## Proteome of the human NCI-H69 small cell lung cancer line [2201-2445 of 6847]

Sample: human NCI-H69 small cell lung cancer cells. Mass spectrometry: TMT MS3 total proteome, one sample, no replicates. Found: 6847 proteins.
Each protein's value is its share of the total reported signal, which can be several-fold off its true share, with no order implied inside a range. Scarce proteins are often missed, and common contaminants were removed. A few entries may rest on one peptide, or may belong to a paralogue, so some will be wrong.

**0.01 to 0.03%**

| Gene name | Accession | Name |
| --- | --- | --- |
| AAMDC | Q9H7C9 | Mth938 domain-containing protein |
| AARS2 | Q5JTZ9 | Alanine--tRNA ligase, mitochondrial |
| ABCF3 | Q9NUQ8 | ATP-binding cassette sub-family F member 3 |
| ACOX1 | Q15067 | Peroxisomal acyl-coenzyme A oxidase 1 |
| ACP1 | P24666 | Low molecular weight phosphotyrosine protein phosphatase |
| ACSS2 | Q9NR19 | Acetyl-coenzyme A synthetase, cytoplasmic |
| ADNP2 | Q6IQ32 | Activity-dependent neuroprotector homeobox protein 2 |
| ADSL | P30566 | Adenylosuccinate lyase |
| AHCYL2 | Q96HN2 | Adenosylhomocysteinase 3 |
| AMN1 | Q8IY45 | Protein AMN1 homolog |
| ANXA7 | P20073 | Annexin A7 |
| AP1G1 | O43747 | AP-1 complex subunit gamma-1 |
| ARFGAP3 | Q9NP61 | ADP-ribosylation factor GTPase-activating protein 3 |
| ARFIP1 | P53367 | Arfaptin-1 |
| ARHGAP35 | Q9NRY4 | Rho GTPase-activating protein 35 |
| ARHGAP5 | Q13017 | Rho GTPase-activating protein 5 |
| ARID1B | Q8NFD5 | AT-rich interactive domain-containing protein 1B |
| ARID2 | Q68CP9 | AT-rich interactive domain-containing protein 2 |
| ARL6IP1 | Q15041 | ADP-ribosylation factor-like protein 6-interacting protein 1 |
| ARL6IP4 | Q66PJ3 | ADP-ribosylation factor-like protein 6-interacting protein 4 |
| ASCC1 | Q8N9N2 | Activating signal cointegrator 1 complex subunit 1 |
| ASMTL | O95671 | Probable bifunctional dTTP/UTP pyrophosphatase/methyltransferase protein |
| ASPH | Q12797 | Aspartyl/asparaginyl beta-hydroxylase |
| ATG12 | O94817 | Ubiquitin-like protein ATG12 |
| ATG3 | Q9NT62 | Ubiquitin-like-conjugating enzyme ATG3 |
| ATP2B1 | P20020 | Plasma membrane calcium-transporting ATPase 1 |
| ATP5F1D | P30049 | ATP synthase F(1) complex subunit delta, mitochondrial |
| ATP5MG | O75964 | ATP synthase F(0) complex subunit g, mitochondrial |
| AUH | Q13825 | Methylglutaconyl-CoA hydratase, mitochondrial |
| BUD31 | P41223 | Protein BUD31 homolog |
| CADPS | Q9ULU8 | Calcium-dependent secretion activator 1 |
| CAMSAP2 | Q08AD1 | Calmodulin-regulated spectrin-associated protein 2 |
| CASK | O14936 | Peripheral plasma membrane protein CASK |
| CC2D1A | Q6P1N0 | Coiled-coil and C2 domain-containing protein 1A |
| CCDC25 | Q86WR0 | Coiled-coil domain-containing protein 25 |
| CCDC43 | Q96MW1 | Coiled-coil domain-containing protein 43 |
| CCNB2 | O95067 | G2/mitotic-specific cyclin-B2 |
| CDC42 | P60953 | Cell division control protein 42 homolog |
| CDYL | Q9Y232 | Chromodomain Y-like protein |
| CFAP298 | P57076 | Cilia- and flagella-associated protein 298 |
| CHAF1A | Q13111 | Chromatin assembly factor 1 subunit A |
| CHD2 | O14647 | Chromodomain-helicase-DNA-binding protein 2 |
| CHEK2 | O96017 | Serine/threonine-protein kinase Chk2 |
| CHN2 | P52757 | Beta-chimaerin |
| CIAO1 | O76071 | Probable cytosolic iron-sulfur protein assembly protein CIAO1 |
| CLEC16A | Q2KHT3 | Protein CLEC16A |
| COG2 | Q14746 | Conserved oligomeric Golgi complex subunit 2 |
| COQ7 | Q99807 | NADPH-dependent 3-demethoxyubiquinone 3-hydroxylase, mitochondrial |
| CPSF4 | O95639 | Cleavage and polyadenylation specificity factor subunit 4 |
| CTH | P32929 | Cystathionine gamma-lyase |
| CTPS2 | Q9NRF8 | CTP synthase 2 |
| CUL2 | Q13617 | Cullin-2 |
| DAAM1 | Q9Y4D1 | Disheveled-associated activator of morphogenesis 1 |
| DCTN3 | O75935 | Dynactin subunit 3 |
| DDB2 | Q92466 | DNA damage-binding protein 2 |
| DDX47 | Q9H0S4 | Probable ATP-dependent RNA helicase DDX47 |
| DHX16 | O60231 | Pre-mRNA-splicing factor ATP-dependent RNA helicase DHX16 |
| DNAJA3 | Q96EY1 | DnaJ homolog subfamily A member 3, mitochondrial |
| DNAJC12 | Q9UKB3 | DnaJ homolog subfamily C member 12 |
| DNAJC5 | Q9H3Z4 | DnaJ homolog subfamily C member 5 |
| DPP9 | Q86TI2 | Dipeptidyl peptidase 9 |
| DRG1 | Q9Y295 | Developmentally-regulated GTP-binding protein 1 |
| DYRK1A | Q13627 | Dual specificity tyrosine-phosphorylation-regulated kinase 1A |
| EED | O75530 | Polycomb protein EED |
| EFHD2 | Q96C19 | EF-hand domain-containing protein D2 |
| EFL1 | Q7Z2Z2 | Elongation factor-like GTPase 1 |
| EIF1AD | Q8N9N8 | Probable RNA-binding protein EIF1AD |
| EIF2B4 | Q9UI10 | Translation initiation factor eIF2B subunit delta |
| EIF2B5 | Q13144 | Translation initiation factor eIF2B subunit epsilon |
| ELAC2 | Q9BQ52 | Zinc phosphodiesterase ELAC protein 2 |
| ENOPH1 | Q9UHY7 | Enolase-phosphatase E1 |
| EPN1 | Q9Y6I3 | Epsin-1 |
| ERCC6L | Q2NKX8 | DNA excision repair protein ERCC-6-like |
| ESD | P10768 | S-formylglutathione hydrolase |
| ESYT1 | Q9BSJ8 | Extended synaptotagmin-1 |
| EXOC1 | Q9NV70 | Exocyst complex component 1 |
| EXOSC8 | Q96B26 | Exosome complex component RRP43 |
| FAM136A | Q96C01 | Protein FAM136A |
| FBXO22 | Q8NEZ5 | F-box only protein 22 |
| FDX1 | P10109 | Adrenodoxin, mitochondrial |
| FLOT1 | O75955 | Flotillin-1 |
| GLB1L2 | Q8IW92 | Beta-galactosidase-1-like protein 2 |
| GLS | O94925 | Glutaminase kidney isoform, mitochondrial |
| GMFB | P60983 | Glia maturation factor beta |
| GMPPB | Q9Y5P6 | Mannose-1-phosphate guanylyltransferase catalytic subunit beta |
| GPD1L | Q8N335 | Glycerol-3-phosphate dehydrogenase 1-like protein |
| GPS2 | Q13227 | G protein pathway suppressor 2 |
| GPT2 | Q8TD30 | Alanine aminotransferase 2 |
| GRK2 | P25098 | Beta-adrenergic receptor kinase 1 |
| GTPBP6 | O43824 | Putative GTP-binding protein 6 |
| GUSB | P08236 | Beta-glucuronidase |
| HADHB | P55084 | Trifunctional enzyme subunit beta, mitochondrial |
| HAUS2 | Q9NVX0 | HAUS augmin-like complex subunit 2 |
| HAUS7 | Q99871 | HAUS augmin-like complex subunit 7 |
| HCCS | P53701 | Holocytochrome c-type synthase |
| HMGN4 | O00479 | High mobility group nucleosome-binding domain-containing protein 4 |
| HSPA12A | O43301 | Heat shock 70 kDa protein 12A |
| IKBKG | Q9Y6K9 | NF-kappa-B essential modulator |
| INTS3 | Q68E01 | Integrator complex subunit 3 |
| ISCA1 | Q9BUE6 | Iron-sulfur cluster assembly 1 homolog, mitochondrial |
| ISOC2 | Q96AB3 | Isochorismatase domain-containing protein 2 |
| ITPK1 | Q13572 | Inositol-tetrakisphosphate 1-kinase |
| ITPR1 | Q14643 | Inositol 1,4,5-trisphosphate-gated calcium channel ITPR1 |
| ITSN1 | Q15811 | Intersectin-1 |
| JUP | P14923 | Junction plakoglobin |
| KDM2A | Q9Y2K7 | Lysine-specific demethylase 2A |
| KIF23 | Q02241 | Kinesin-like protein KIF23 |
| KYAT3 | Q6YP21 | Kynurenine--oxoglutarate transaminase 3 |
| LEO1 | Q8WVC0 | RNA polymerase-associated protein LEO1 |
| LNPEP | Q9UIQ6 | Leucyl-cystinyl aminopeptidase |
| LPGAT1 | Q92604 | Acyl-CoA:lysophosphatidylglycerol acyltransferase 1 |
| LSM12 | Q3MHD2 | Protein LSM12 |
| LSM6 | P62312 | U6 snRNA-associated Sm-like protein LSm6 |
| MACROD2 | A1Z1Q3 | ADP-ribose glycohydrolase MACROD2 |
| MAGEA9 | P43362 | Melanoma-associated antigen 9 |
| MAPRE1 | Q15691 | Microtubule-associated protein RP/EB family member 1 |
| MBLAC2 | Q68D91 | Acyl-coenzyme A thioesterase MBLAC2 |
| MCAT | Q8IVS2 | Malonyl-CoA-acyl carrier protein transacylase, mitochondrial |
| MECP2 | P51608 | Methyl-CpG-binding protein 2 |
| MED1 | Q15648 | Mediator of RNA polymerase II transcription subunit 1 |
| MELK | Q14680 | Maternal embryonic leucine zipper kinase |
| MEN1 | O00255 | Menin |
| METTL26 | Q96S19 | Methyltransferase-like 26 |
| MFN2 | O95140 | Mitofusin-2 |
| MPHOSPH8 | Q99549 | M-phase phosphoprotein 8 |
| MRPL35 | Q9NZE8 | Large ribosomal subunit protein bL35m |
| MRPL43 | Q8N983 | Large ribosomal subunit protein mL43 |
| MRPS5 | P82675 | Small ribosomal subunit protein uS5m |
| MT-CO2 | P00403 | Cytochrome c oxidase subunit 2 |
| MVK | Q03426 | Mevalonate kinase |
| MYCBP2 | O75592 | E3 ubiquitin-protein ligase MYCBP2 |
| MYL6 | P60660 | Myosin light polypeptide 6 |
| MZT1 | Q08AG7 | Mitotic-spindle organizing protein 1 |
| NAP1L1 | P55209 | Nucleosome assembly protein 1-like 1 |
| NCSTN | Q92542 | Nicastrin |
| NDUFA8 | P51970 | NADH dehydrogenase [ubiquinone] 1 alpha subcomplex subunit 8 |
| NDUFB3 | O43676 | NADH dehydrogenase [ubiquinone] 1 beta subcomplex subunit 3 |
| NDUFB5 | O43674 | NADH dehydrogenase [ubiquinone] 1 beta subcomplex subunit 5, mitochondrial |
| NDUFB8 | O95169 | NADH dehydrogenase [ubiquinone] 1 beta subcomplex subunit 8, mitochondrial |
| NOL8 | Q76FK4 | Nucleolar protein 8 |
| NOL9 | Q5SY16 | Polynucleotide 5'-hydroxyl-kinase NOL9 |
| OSBPL1A | Q9BXW6 | Oxysterol-binding protein-related protein 1 |
| OSGEP | Q9NPF4 | tRNA N6-adenosine threonylcarbamoyltransferase |
| OTULINL | Q9NUU6 | Inactive ubiquitin thioesterase OTULINL |
| OXSR1 | O95747 | Serine/threonine-protein kinase OSR1 |
| PBX3 | P40426 | Pre-B-cell leukemia transcription factor 3 |
| PCF11 | O94913 | Pre-mRNA cleavage complex 2 protein Pcf11 |
| PDCD2L | Q9BRP1 | Programmed cell death protein 2-like |
| PLCB1 | Q9NQ66 | 1-phosphatidylinositol 4,5-bisphosphate phosphodiesterase beta-1 |
| PLEKHF2 | Q9H8W4 | Pleckstrin homology domain-containing family F member 2 |
| POLE2 | P56282 | DNA polymerase epsilon subunit 2 |
| POLE3 | Q9NRF9 | DNA polymerase epsilon subunit 3 |
| POLR2G | P62487 | DNA-directed RNA polymerase II subunit RPB7 |
| POLR3B | Q9NW08 | DNA-directed RNA polymerase III subunit RPC2 |
| PPAN | Q9NQ55 | Suppressor of SWI4 1 homolog |
| PPFIA1 | Q13136 | Liprin-alpha-1 |
| PPIL2 | Q13356 | RING-type E3 ubiquitin-protein ligase PPIL2 |
| PPM1E | Q8WY54 | Protein phosphatase 1E |
| PRCC | Q92733 | Proline-rich protein PRCC |
| PRKAR2A | P13861 | cAMP-dependent protein kinase type II-alpha regulatory subunit |
| PRPSAP1 | Q14558 | Phosphoribosyl pyrophosphate synthase-associated protein 1 |
| PSMC4 | P43686 | 26S proteasome regulatory subunit 6B |
| PSTPIP2 | Q9H939 | Proline-serine-threonine phosphatase-interacting protein 2 |
| PTPN2 | P17706 | Tyrosine-protein phosphatase non-receptor type 2 |
| RAB18 | Q9NP72 | Ras-related protein Rab-18 |
| RAB5C | P51148 | Ras-related protein Rab-5C |
| RAB6A | P20340 | Ras-related protein Rab-6A |
| RAPGEF6 | Q8TEU7 | Rap guanine nucleotide exchange factor 6 |
| RBMX2 | Q9Y388 | RNA-binding motif protein, X-linked 2 |
| RHOT1 | Q8IXI2 | Mitochondrial Rho GTPase 1 |
| RNF214 | Q8ND24 | RING finger protein 214 |
| RPL36 | Q9Y3U8 | Large ribosomal subunit protein eL36 |
| RPN2 | P04844 | Dolichyl-diphosphooligosaccharide--protein glycosyltransferase subunit 2 |
| SACM1L | Q9NTJ5 | Phosphatidylinositol-3-phosphatase SAC1 |
| SAMD1 | Q6SPF0 | Sterile alpha motif domain-containing protein 1 |
| SAP130 | Q9H0E3 | Histone deacetylase complex subunit SAP130 |
| SCML2 | Q9UQR0 | Sex comb on midleg-like protein 2 |
| SCPEP1 | Q9HB40 | Retinoid-inducible serine carboxypeptidase |
| SCYL1 | Q96KG9 | N-terminal kinase-like protein |
| SEC23A | Q15436 | Protein transport protein Sec23A |
| SETD7 | Q8WTS6 | Histone-lysine N-methyltransferase SETD7 |
| SH3GLB1 | Q9Y371 | Endophilin-B1 |
| SKIC8 | Q9GZS3 | Superkiller complex protein 8 |
| SLC35A1 | P78382 | CMP-sialic acid transporter |
| SMARCAD1 | Q9H4L7 | SWI/SNF-related matrix-associated actin-dependent regulator of chromatin subfamily A containing DEAD/H box 1 |
| SMARCE1 | Q969G3 | SWI/SNF-related matrix-associated actin-dependent regulator of chromatin subfamily E member 1 |
| SMNDC1 | O75940 | Survival of motor neuron-related-splicing factor 30 |
| SPAG5 | Q96R06 | Sperm-associated antigen 5 |
| SPC25 | Q9HBM1 | Kinetochore protein Spc25 |
| SPDL1 | Q96EA4 | Protein Spindly |
| SPINDOC | Q9BUA3 | Spindlin interactor and repressor of chromatin-binding protein |
| SPTLC1 | O15269 | Serine palmitoyltransferase 1 |
| SPTLC2 | O15270 | Serine palmitoyltransferase 2 |
| SRRM1 | Q8IYB3 | Serine/arginine repetitive matrix protein 1 |
| SRSF5 | Q13243 | Serine/arginine-rich splicing factor 5 |
| STEAP3 | Q658P3 | Metalloreductase STEAP3 |
| STOML2 | Q9UJZ1 | Stomatin-like protein 2, mitochondrial |
| STT3B | Q8TCJ2 | Dolichyl-diphosphooligosaccharide--protein glycosyltransferase subunit STT3B |
| SUPV3L1 | Q8IYB8 | ATP-dependent RNA helicase SUPV3L1, mitochondrial |
| SURF6 | O75683 | Surfeit locus protein 6 |
| SYNJ1 | O43426 | Synaptojanin-1 |
| SYP | P08247 | Synaptophysin |
| SYT7 | O43581 | Synaptotagmin-7 |
| TARS3 | A2RTX5 | Threonine--tRNA ligase 2, cytoplasmic |
| TBC1D10B | Q4KMP7 | TBC1 domain family member 10B |
| TBL1X | O60907 | F-box-like/WD repeat-containing protein TBL1X |
| TCEAL1 | Q15170 | Transcription elongation factor A protein-like 1 |
| TDP2 | O95551 | Tyrosyl-DNA phosphodiesterase 2 |
| TEAD1 | P28347 | Transcriptional enhancer factor TEF-1 |
| TECR | Q9NZ01 | Very-long-chain enoyl-CoA reductase |
| TELO2 | Q9Y4R8 | Telomere length regulation protein TEL2 homolog |
| THG1L | Q9NWX6 | Probable tRNA(His) guanylyltransferase |
| THUMPD3 | Q9BV44 | tRNA (guanine(6)-N(2))-methyltransferase THUMP3 |
| TIMM13 | Q9Y5L4 | Mitochondrial import inner membrane translocase subunit Tim13 |
| TMED4 | Q7Z7H5 | Transmembrane emp24 domain-containing protein 4 |
| TMED7 | Q9Y3B3 | Transmembrane emp24 domain-containing protein 7 |
| TMSB10 | P63313 | Thymosin beta-10 |
| TNPO2 | O14787 | Transportin-2 |
| TOMM22 | Q9NS69 | Mitochondrial import receptor subunit TOM22 homolog |
| TOMM6 | Q96B49 | Mitochondrial import receptor subunit TOM6 homolog |
| TOR1A | O14656 | Torsin-1A |
| TRAFD1 | O14545 | TRAF-type zinc finger domain-containing protein 1 |
| TRAPPC12 | Q8WVT3 | Trafficking protein particle complex subunit 12 |
| TRAPPC3 | O43617 | Trafficking protein particle complex subunit 3 |
| TRAPPC6B | Q86SZ2 | Trafficking protein particle complex subunit 6B |
| TTC39C | Q8N584 | Tetratricopeptide repeat protein 39C |
| TWF1 | Q12792 | Twinfilin-1 |
| UBL4A | P11441 | Ubiquitin-like protein 4A |
| UBQLN2 | Q9UHD9 | Ubiquilin-2 |
| UCK2 | Q9BZX2 | Uridine-cytidine kinase 2 |
| UFC1 | Q9Y3C8 | Ubiquitin-fold modifier-conjugating enzyme 1 |
| UNC45A | Q9H3U1 | Protein unc-45 homolog A |
| URB1 | O60287 | Nucleolar pre-ribosomal-associated protein 1 |
| UTP15 | Q8TED0 | U3 small nucleolar RNA-associated protein 15 homolog |
| UTP18 | Q9Y5J1 | U3 small nucleolar RNA-associated protein 18 homolog |
| UTP6 | Q9NYH9 | U3 small nucleolar RNA-associated protein 6 homolog |
| VPS26A | O75436 | Vacuolar protein sorting-associated protein 26A |
| WIZ | O95785 | Protein Wiz |
| XPO4 | Q9C0E2 | Exportin-4 |
| YARS2 | Q9Y2Z4 | Tyrosine--tRNA ligase, mitochondrial |
| ZC3H18 | Q86VM9 | Zinc finger CCCH domain-containing protein 18 |
| ZMAT2 | Q96NC0 | Zinc finger matrin-type protein 2 |
| ZNF280D | Q6N043 | Zinc finger protein 280D |
| ZNF346 | Q9UL40 | Zinc finger protein 346 |
| ZPR1 | O75312 | Zinc finger protein ZPR1 |